Tropomyosin alpha-1 chain (TPM1) in Bos taurus

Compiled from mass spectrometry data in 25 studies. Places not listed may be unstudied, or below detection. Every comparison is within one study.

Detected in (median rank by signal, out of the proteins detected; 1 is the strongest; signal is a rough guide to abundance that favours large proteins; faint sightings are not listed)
skeletal muscle; no. 10 of 580 (2 studies, 8 to 11)
longissimus thoracis muscle; no. 14 of 600 (1 study)
MDBK cells; no. 66 of 3100 (1 study)
foodcrust; no. 23 of 230 (1 study)
MDBK cells (Bos taurus with Caprine alphaherpesvirus 1); no. 87 of 3100 (1 study)
granulosa cells; no. 110 of 4100 (1 study)
myoblasts; no. 140 of 4800 (1 study)
endometrial epithelial cells; no. 100 of 1700 (1 study)
arcuate nucleus; no. 190 of 4300 (1 study)
testis; no. 220 of 4400 (1 study)
cumulus cells; no. 160 of 2100 (1 study)
corpus luteum; no. 170 of 1700 (1 study)
kidney; no. 320 of 5200 (1 study)
blastocyst; no. 250 of 2300 (1 study)
long bone; no. 52 of 90 (1 study)
oocytes; no. 210 of 700 (2 studies, 200 to 220)
cerebral cortex; no. 310 of 1200 (1 study)
milk; no. 200 of 410 (1 study)
milk (Bos mutus with Bos taurus); no. 200 of 410 (1 study)
anterior pituitary; no. 740 of 3800 (1 study)
rumen epithelium; no. 720 of 3000 (1 study)
rumen wall; no. 350 of 560 (1 study)
submandibular gland; no. 1900 of 3100 (1 study)

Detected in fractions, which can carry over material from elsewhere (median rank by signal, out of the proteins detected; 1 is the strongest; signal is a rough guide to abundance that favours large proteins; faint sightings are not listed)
ovarian medulla, decellularized extracellular matrix; no. 3 of 2200 (1 study)
oviduct, decellularized extracellular matrix; no. 5 of 2500 (1 study)
ovarian cortex, decellularized extracellular matrix; no. 5 of 1900 (1 study)
endometrium, decellularized extracellular matrix; no. 8 of 1900 (1 study)
heart, mitochondria; no. 130 of 3500 (1 study)

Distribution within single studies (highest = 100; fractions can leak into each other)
ovarian medulla decellularized extracellular matrix 100, ovarian cortex decellularized extracellular matrix 62, oviduct decellularized extracellular matrix 57, endometrium decellularized extracellular matrix 29

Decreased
pregnancy month >7 vs month 1-2 — corpus luteum of German Fleckvieh dairy cows — 3.5x (n=8)

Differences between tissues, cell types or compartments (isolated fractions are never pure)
endometrium vs oviduct — Bos taurus decellularized extracellular matrix — 1.9x lower (n=10)
ovarian cortex vs ovarian medulla — Bos taurus decellularized extracellular matrix — 1.6x lower (n=10)